# LOC100216722 – Cysteine synthase, Zea mays

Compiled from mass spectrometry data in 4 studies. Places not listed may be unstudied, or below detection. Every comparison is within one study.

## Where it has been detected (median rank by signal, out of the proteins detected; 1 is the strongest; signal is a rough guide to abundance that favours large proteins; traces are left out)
- leaf  no. 960 of 1500 (1 study)
- root  no. 1700 of 3700 (2 studies, 390 to 3000)

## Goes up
- live vs autoclaved Andropogon inoculum, both under ambient moisture, in roots of greenhouse-grown maize plants inoculated with Andropogon virginicus soil rhizobiota: 3.4× (n=3)

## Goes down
- low nitrogen (10% N) vs high nitrogen (100% N), in leaves of popcorn inbred line L80 (low nitrogen use efficiency) at V6 stage: 2× (n=3)
- PEG osmotic stress vs control in sensitive line, in leaves of popcorn maize seedlings of the osmotic-sensitive inbred line 1877-3: 3.1× (n=3)